# Protein abundance in wild-type mouse E14 embryoid bodies at the start of differentiation (1 to 377 of 4913)

Mouse E14 embryonic stem cells were aggregated in hanging drops for three days to form embryoid bodies. These were then harvested at the point when differentiation is induced by plating on gelatin in serum-containing medium. Whole embryoid bodies were lysed and measured by label-free data-independent acquisition mass spectrometry.

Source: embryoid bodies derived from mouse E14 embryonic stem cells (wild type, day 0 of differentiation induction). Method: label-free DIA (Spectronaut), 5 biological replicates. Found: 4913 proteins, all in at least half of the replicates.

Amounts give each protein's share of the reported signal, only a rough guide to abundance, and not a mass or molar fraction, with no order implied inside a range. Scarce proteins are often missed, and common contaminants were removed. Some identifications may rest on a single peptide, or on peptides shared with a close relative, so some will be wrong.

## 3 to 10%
H4c1 (Histone H4).

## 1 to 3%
Actb (Actin, cytoplasmic 1); Eef1a1 (Elongation factor 1-alpha 1); Gapdh (Glyceraldehyde-3-phosphate dehydrogenase); H2ac25/Hist1h2af/H2ac12/… (Histone H2A type 3); H2bc9/H2bc4 (Histone H2B type 1-H); H3c1 (Histone H3.1); Hsp90ab1 (Heat shock protein HSP 90-beta).

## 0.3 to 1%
Cfl1 (Cofilin-1); Eef1g (Elongation factor 1-gamma); Eef2 (Elongation factor 2); Eif4a1 (Eukaryotic initiation factor 4A-I); Eno1 (Alpha-enolase); H1-3 (Histone H1.3); H1-4 (Histone H1.4); H1-5 (Histone H1.5); Hnrnpa2b1 (Heterogeneous nuclear ribonucleoproteins A2/B1); Hnrnpf (Heterogeneous nuclear ribonucleoprotein F); Hnrnpk (Heterogeneous nuclear ribonucleoprotein K); Hsp90aa1 (Heat shock protein HSP 90-alpha); Hspa8 (Heat shock cognate 71 kDa protein); Hspe1 (10 kDa heat shock protein, mitochondrial); Ncl (Nucleolin); Npm1 (Nucleophosmin); Pkm (Pyruvate kinase PKM); Ppia (Peptidyl-prolyl cis-trans isomerase A); Prdx1 (Peroxiredoxin-1); Ptma (Prothymosin alpha); Rack1 (Small ribosomal subunit protein RACK1); Ran (GTP-binding nuclear protein Ran); Rpl18 (Large ribosomal subunit protein eL18); Rpl27 (Large ribosomal subunit protein eL27); Rpl27a (Large ribosomal subunit protein uL15); Rpl4 (Large ribosomal subunit protein uL4).
Rps13 (Small ribosomal subunit protein uS15); Rps14 (Small ribosomal subunit protein uS11); Rps25 (Small ribosomal subunit protein eS25); Rps27a (Ubiquitin-ribosomal protein eS31 fusion protein); Rps3 (Small ribosomal subunit protein uS3); Rps4x (Small ribosomal subunit protein eS4); Rps9 (Small ribosomal subunit protein uS4); Rpsa (Small ribosomal subunit protein uS2); Slc25a5 (ADP/ATP translocase 2); Tuba1a (Tubulin alpha-1A chain); Tubb4a (Tubulin beta-4A chain); Tubb4b (Tubulin beta-4B chain); Tubb5 (Tubulin beta-5 chain).

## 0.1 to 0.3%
Ahcy (Adenosylhomocysteinase); Akr1b1 (Aldo-keto reductase family 1 member B1); Aldh2 (Aldehyde dehydrogenase, mitochondrial); Aldoa (Fructose-bisphosphate aldolase A); Anp32a (Acidic leucine-rich nuclear phosphoprotein 32 family member A); Atp1a2 (Sodium/potassium-transporting ATPase subunit alpha-2); Atp5f1a (ATP synthase F(1) complex subunit alpha, mitochondrial); Atp5f1b (ATP synthase F(1) complex catalytic subunit beta, mitochondrial); Calm1 (Calmodulin); Calr (Calreticulin); Cct2 (T-complex protein 1 subunit beta); Cct3 (T-complex protein 1 subunit gamma); Cct4 (T-complex protein 1 subunit delta); Cct6a (T-complex protein 1 subunit zeta); Cct8 (T-complex protein 1 subunit theta); Cfap65 (Cilia- and flagella-associated protein 65); Cnn3 (Calponin-3); Ddx39b (Spliceosome RNA helicase Ddx39b); Eef1b (Elongation factor 1-beta).
Eef1d (Elongation factor 1-delta); Eftud2 (116 kDa U5 small nuclear ribonucleoprotein component); Eif5a (Eukaryotic translation initiation factor 5A-1); Fus (RNA-binding protein FUS); Gsta4 (Glutathione S-transferase A4); H1-1 (Histone H1.1); H1-2 (Histone H1.2); H2az1/H2az2 (Histone H2A.Z); Hmgb2 (High mobility group protein B2); Hnrnpa1 (Heterogeneous nuclear ribonucleoprotein A1); Hnrnpa3 (Heterogeneous nuclear ribonucleoprotein A3); Hnrnpc (Heterogeneous nuclear ribonucleoproteins C1/C2); Hnrnpd (Heterogeneous nuclear ribonucleoprotein D0); Hnrnpu (Heterogeneous nuclear ribonucleoprotein U); Hsp90b1 (Endoplasmin); Hspb1 (Heat shock protein beta-1); Hspd1 (60 kDa heat shock protein, mitochondrial); Ldha (L-lactate dehydrogenase A chain); Ldhb (L-lactate dehydrogenase B chain).
Luzp1 (Leucine zipper protein 1); Mdh2 (Malate dehydrogenase, mitochondrial); Mif (Macrophage migration inhibitory factor); Mocs3 (Adenylyltransferase and sulfurtransferase MOCS3); Mpp2 (MAGUK p55 subfamily member 2); Nap1l1 (Nucleosome assembly protein 1-like 1); Nasp (Nuclear autoantigenic sperm protein); Nme2 (Nucleoside diphosphate kinase B); Nup85 (Nuclear pore complex protein Nup85); Pabpc1 (Polyadenylate-binding protein 1); Pcna (Proliferating cell nuclear antigen); Pdia3 (Protein disulfide-isomerase A3); Pebp1 (Phosphatidylethanolamine-binding protein 1); Pfn1 (Profilin-1); Pgam1 (Phosphoglycerate mutase 1); Pgk1 (Phosphoglycerate kinase 1); Prdx2 (Peroxiredoxin-2); Prdx4 (Peroxiredoxin-4); Rab3gap2 (Rab3 GTPase-activating protein non-catalytic subunit).
Rcc2 (Protein RCC2); Rpl10a (Large ribosomal subunit protein uL1); Rpl11 (Large ribosomal subunit protein uL5); Rpl12 (Large ribosomal subunit protein uL11); Rpl13 (Large ribosomal subunit protein eL13); Rpl13a (Large ribosomal subunit protein uL13); Rpl14 (Large ribosomal subunit protein eL14); Rpl15 (Large ribosomal subunit protein eL15); Rpl17 (Large ribosomal subunit protein uL22); Rpl18a (Large ribosomal subunit protein eL20); Rpl19 (Large ribosomal subunit protein eL19); Rpl22 (Large ribosomal subunit protein eL22); Rpl23 (Large ribosomal subunit protein uL14); Rpl24 (Large ribosomal subunit protein eL24); Rpl26 (Large ribosomal subunit protein uL24); Rpl28 (Large ribosomal subunit protein eL28); Rpl3 (Large ribosomal subunit protein uL3); Rpl31 (Large ribosomal subunit protein eL31); Rpl34 (Large ribosomal subunit protein eL34).
Rpl35 (Large ribosomal subunit protein uL29); Rpl35a (Large ribosomal subunit protein eL33); Rpl38 (Large ribosomal subunit protein eL38); Rpl5 (Large ribosomal subunit protein uL18); Rpl6 (Large ribosomal subunit protein eL6); Rpl7 (Large ribosomal subunit protein uL30); Rpl7a (Large ribosomal subunit protein eL8); Rpl8 (Large ribosomal subunit protein uL2); Rplp0 (Large ribosomal subunit protein uL10); Rplp1 (Large ribosomal subunit protein P1); Rplp2 (Large ribosomal subunit protein P2); Rps10 (Small ribosomal subunit protein eS10); Rps11 (Small ribosomal subunit protein uS17); Rps15a (Small ribosomal subunit protein uS8); Rps16 (Small ribosomal subunit protein uS9); Rps18 (Small ribosomal subunit protein uS13); Rps19 (Small ribosomal subunit protein eS19); Rps2 (Small ribosomal subunit protein uS5); Rps20 (Small ribosomal subunit protein uS10).
Rps26 (Small ribosomal subunit protein eS26); Rps28 (Small ribosomal subunit protein eS28); Rps3a (Small ribosomal subunit protein eS1); Rps6 (Small ribosomal subunit protein eS6); Rps7 (Small ribosomal subunit protein eS7); Rps8 (Small ribosomal subunit protein eS8); Sacs (Sacsin); Set (Protein SET); Slc25a3 (Solute carrier family 25 member 3); Slc2a3 (Solute carrier family 2, facilitated glucose transporter member 3); Snrpd3 (Small nuclear ribonucleoprotein Sm D3); Sod1 (Superoxide dismutase [Cu-Zn]); Srsf3 (Serine/arginine-rich splicing factor 3); Stip1 (Stress-induced-phosphoprotein 1); Tcp1 (T-complex protein 1 subunit alpha); Tdh (L-threonine 3-dehydrogenase, mitochondrial); Tkt (Transketolase); Trim28 (Transcription intermediary factor 1-beta); Tspan14 (Tetraspanin-14).
Tuba4a (Tubulin alpha-4A chain); Tubb2a (Tubulin beta-2A chain); Txn (Thioredoxin); Vcp (Transitional endoplasmic reticulum ATPase); Vdac1 (Non-selective voltage-gated ion channel VDAC1); Ywhab (14-3-3 protein beta/alpha); Ywhae (14-3-3 protein epsilon); Ywhaz (14-3-3 protein zeta/delta).

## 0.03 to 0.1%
Aars1 (Alanine--tRNA ligase, cytoplasmic); Acly (ATP-citrate synthase); Actc1 (Actin, alpha cardiac muscle 1); Actg1 (Actin, cytoplasmic 2); Actn1 (Alpha-actinin-1); Adh5 (Alcohol dehydrogenase class-3); Anp32b (Acidic leucine-rich nuclear phosphoprotein 32 family member B); Ap3b1 (AP-3 complex subunit beta-1); Apex1 (DNA repair nuclease/redox regulator APEX1); Aprt (Adenine phosphoribosyltransferase); Arap1 (Arf-GAP with Rho-GAP domain, ANK repeat and PH domain-containing protein 1); Arf1 (ADP-ribosylation factor 1); Arhgdia (Rho GDP-dissociation inhibitor 1); Asns (Asparagine synthetase [glutamine-hydrolyzing]); Atg3 (Ubiquitin-like-conjugating enzyme ATG3); Atic (Bifunctional purine biosynthesis protein ATIC); Atp1a1 (Sodium/potassium-transporting ATPase subunit alpha-1); Atp5f1c (ATP synthase F(1) complex subunit gamma, mitochondrial); Atp5mf (ATP synthase F(0) complex subunit f, mitochondrial); Atp5pd (ATP synthase peripheral stalk subunit d, mitochondrial); Atp5po (ATP synthase peripheral stalk subunit OSCP, mitochondrial); Basp1 (Brain acid soluble protein 1); Bbs4 (BBSome complex member BBS4); Bcat1 (Branched-chain-amino-acid aminotransferase, cytosolic); C1qbp (Complement component 1 Q subcomponent-binding protein, mitochondrial); Ca2 (Carbonic anhydrase 2); Cacybp (Calcyclin-binding protein); Cad (Multifunctional protein CAD); Canx (Calnexin); Caprin1 (Caprin-1).
Cct5 (T-complex protein 1 subunit epsilon); Cct7 (T-complex protein 1 subunit eta); Ckb (Creatine kinase B-type); Cltc (Clathrin heavy chain 1); Cox4i1 (Cytochrome c oxidase subunit 4 isoform 1, mitochondrial); Cox5a (Cytochrome c oxidase subunit 5A, mitochondrial); Cs (Citrate synthase, mitochondrial); Cstdc1 (Cystatin domain-containing protein 1); Ddt (D-dopachrome decarboxylase); Ddx17 (Probable ATP-dependent RNA helicase DDX17); Ddx21 (Nucleolar RNA helicase 2); Ddx39a (ATP-dependent RNA helicase DDX39A); Ddx3x (ATP-dependent RNA helicase DDX3X); Ddx5 (Probable ATP-dependent RNA helicase DDX5); Eef1a2 (Elongation factor 1-alpha 2); Eif2s1 (Eukaryotic translation initiation factor 2 subunit 1); Eif2s2 (Eukaryotic translation initiation factor 2 subunit 2); Eif4g3 (Eukaryotic translation initiation factor 4 gamma 3); Elavl1 (ELAV-like protein 1); Eppk1 (Epiplakin); Erh (Enhancer of rudimentary homolog); Fabp3 (Fatty acid-binding protein, heart); Fasn (Fatty acid synthase); Fau (Ubiquitin-like FUBI-ribosomal protein eS30 fusion protein); Fbl (rRNA 2'-O-methyltransferase fibrillarin); Fbll1 (RNA 2'-O-methyltransferase FBLL1); Fkbp1a (Peptidyl-prolyl cis-trans isomerase FKBP1A); Fkbp3 (Peptidyl-prolyl cis-trans isomerase FKBP3); Fkbp4 (Peptidyl-prolyl cis-trans isomerase FKBP4); Flna (Filamin-A).
G3bp1 (Ras GTPase-activating protein-binding protein 1); G3bp2 (Ras GTPase-activating protein-binding protein 2); Gars1 (Glycine--tRNA ligase); Gart (Trifunctional purine biosynthetic protein adenosine-3); Gdi2 (Rab GDP dissociation inhibitor beta); Get3 (ATPase GET3); Gigyf2 (GRB10-interacting GYF protein 2); Glud1 (Glutamate dehydrogenase 1, mitochondrial); Gna11 (Guanine nucleotide-binding protein subunit alpha-11); Got1 (Aspartate aminotransferase, cytoplasmic); H2ac21 (Histone H2A type 2-B); Hint1 (Adenosine 5'-monophosphoramidase HINT1); Hmga1 (High mobility group protein HMG-I/HMG-Y); Hmgb1 (High mobility group protein B1); Hmgcs1 (Hydroxymethylglutaryl-CoA synthase, cytoplasmic); Hnrnpab (Heterogeneous nuclear ribonucleoprotein A/B); Hnrnpdl (Heterogeneous nuclear ribonucleoprotein D-like); Hnrnph1 (Heterogeneous nuclear ribonucleoprotein H); Hnrnpl (Heterogeneous nuclear ribonucleoprotein L); Hnrnpm (Heterogeneous nuclear ribonucleoprotein M); Hook3 (Protein Hook homolog 3); Hspa4 (Heat shock 70 kDa protein 4); Hspa5 (Endoplasmic reticulum chaperone BiP); Hspa9 (Stress-70 protein, mitochondrial); Igf2bp1 (Insulin-like growth factor 2 mRNA-binding protein 1); Impdh2 (Inosine-5'-monophosphate dehydrogenase 2); Ipo5 (Importin-5); Khsrp (Far upstream element-binding protein 2); Kpnb1 (Importin subunit beta-1); Lap3 (Cytosol aminopeptidase).
Lmnb1 (Lamin-B1); Marcksl1 (MARCKS-related protein); Mcm2 (DNA replication licensing factor MCM2); Mcm3 (DNA replication licensing factor MCM3); Mcm5 (DNA replication licensing factor MCM5); Mdh1 (Malate dehydrogenase, cytoplasmic); Msh2 (DNA mismatch repair protein Msh2); Mtco2 (Cytochrome c oxidase subunit 2); Mthfd1 (C-1-tetrahydrofolate synthase, cytoplasmic); Mybbp1a (Myb-binding protein 1A); Myl6 (Myosin light polypeptide 6); Naca (Nascent polypeptide-associated complex subunit alpha, muscle-specific form); Ndufa4 (Cytochrome c oxidase subunit NDUFA4); Nedd4 (E3 ubiquitin-protein ligase NEDD4); Nlrp12 (NACHT, LRR and PYD domains-containing protein 12); Nono (Non-POU domain-containing octamer-binding protein); Npm3 (Nucleoplasmin-3); Nudc (Nuclear migration protein nudC); Nutf2 (Nuclear transport factor 2); P4hb (Protein disulfide-isomerase); Pa2g4 (Proliferation-associated protein 2G4); Pabpn1 (Polyadenylate-binding protein 2); Paics (Bifunctional phosphoribosylaminoimidazole carboxylase/phosphoribosylaminoimidazole succinocarboxamide synthetase); Pcbp1 (Poly(rC)-binding protein 1); Pcbp2 (Poly(rC)-binding protein 2); Pdia6 (Protein disulfide-isomerase A6); Pex3 (Peroxisomal biogenesis factor 3); Pgd (6-phosphogluconate dehydrogenase, decarboxylating); Phb1 (Prohibitin 1); Phb2 (Prohibitin-2).
Pkp4 (Plakophilin-4); Pnp (Purine nucleoside phosphorylase); Ppib (Peptidyl-prolyl cis-trans isomerase B); Ppp1cb (Serine/threonine-protein phosphatase PP1-beta catalytic subunit); Ppp2ca (Serine/threonine-protein phosphatase 2A catalytic subunit alpha isoform); Ppp2r1a (Serine/threonine-protein phosphatase 2A 65 kDa regulatory subunit A alpha isoform); Prmt1 (Protein arginine N-methyltransferase 1); Psma1 (Proteasome subunit alpha type-1); Psma4 (Proteasome subunit alpha type-4); Psma7 (Proteasome subunit alpha type-7); Ptbp1 (Polypyrimidine tract-binding protein 1); Ptges3 (Prostaglandin E synthase 3); Ptprz1 (Receptor-type tyrosine-protein phosphatase zeta); Rab1a (Ras-related protein Rab-1A); Rab6a (Ras-related protein Rab-6A); Rab8a (Ras-related protein Rab-8A); Raly (RNA-binding protein Raly); Ranbp1 (Ran-specific GTPase-activating protein); Rasal3 (RAS protein activator like-3); Rbbp4 (Histone-binding protein RBBP4); Rbmx (RNA-binding motif protein, X chromosome); Rdx (Radixin); Rpl10 (Large ribosomal subunit protein uL16); Rpl10l (Large ribosomal subunit protein uL16-like); Rpl21 (Large ribosomal subunit protein eL21); Rpl23a (Large ribosomal subunit protein uL23); Rpl29 (Large ribosomal subunit protein eL29); Rpl30 (Large ribosomal subunit protein eL30); Rpl32 (Large ribosomal subunit protein eL32); Rpl36 (Large ribosomal subunit protein eL36).
Rpl36a (Large ribosomal subunit protein eL42); Rpl39 (Large ribosomal subunit protein eL39); Rpl9 (Large ribosomal subunit protein uL6); Rps12 (Small ribosomal subunit protein eS12); Rps15 (Small ribosomal subunit protein uS19); Rps17 (Small ribosomal subunit protein eS17); Rps21 (Small ribosomal subunit protein eS21); Rps23 (Small ribosomal subunit protein uS12); Rps24 (Small ribosomal subunit protein eS24); Rps27 (Small ribosomal subunit protein eS27); Rps27l (Small ribosomal subunit protein eS27-like); Rps5 (Small ribosomal subunit protein uS7); Rtn1 (Reticulon-1); Ruvbl2 (RuvB-like 2); Sarnp (SAP domain-containing ribonucleoprotein); Serbp1 (SERPINE1 mRNA-binding protein 1); Sf3b3 (Splicing factor 3B subunit 3); Sfn (14-3-3 protein sigma); Sfpq (Splicing factor, proline- and glutamine-rich); Slc25a4 (ADP/ATP translocase 1); Snrnp70 (U1 small nuclear ribonucleoprotein 70 kDa); Snrpd2 (Small nuclear ribonucleoprotein Sm D2); Snrpe (Small nuclear ribonucleoprotein E); Snu13 (NHP2-like protein 1); Srm (Spermidine synthase); Srsf1 (Serine/arginine-rich splicing factor 1); Srsf2 (Serine/arginine-rich splicing factor 2); Srsf4 (Serine/arginine-rich splicing factor 4); Srsf7 (Serine/arginine-rich splicing factor 7); Ssb (Lupus La protein homolog).
St13 (Hsc70-interacting protein); Stmn1 (Stathmin); Stmn2 (Stathmin-2); Sub1 (Activated RNA polymerase II transcriptional coactivator p15); Sugt1 (Protein SGT1 homolog); Sumo3 (Small ubiquitin-related modifier 3); Syncrip (Heterogeneous nuclear ribonucleoprotein Q); Tagln2 (Transgelin-2); Taldo1 (Transaldolase); Tardbp (TAR DNA-binding protein 43); Tgfb1 (Transforming growth factor beta-1 proprotein); Tmpo (Lamina-associated polypeptide 2, isoforms alpha/zeta); Tmsb10 (Thymosin beta-10); Tpi1 (Triosephosphate isomerase); Tpm1 (Tropomyosin alpha-1 chain); Tpm3 (Tropomyosin alpha-3 chain); Tpt1 (Translationally-controlled tumor protein); Uba1 (Ubiquitin-like modifier-activating enzyme 1); Ube2n (Ubiquitin-conjugating enzyme E2 N); Ube2v1 (Ubiquitin-conjugating enzyme E2 variant 1); Utf1 (Undifferentiated embryonic cell transcription factor 1); Vdac2 (Non-selective voltage-gated ion channel VDAC2); Vim (Vimentin); Ybx1 (Y-box-binding protein 1); Ykt6 (Synaptobrevin homolog YKT6); Ywhag (14-3-3 protein gamma); Ywhah (14-3-3 protein eta); Ywhaq (14-3-3 protein theta).

The top of the list is made up of histones, cytoskeletal proteins, glycolytic enzymes such as Gapdh, Pkm and Eno1, chaperones and the translation machinery. This is a profile typical of proliferating early embryonic cells.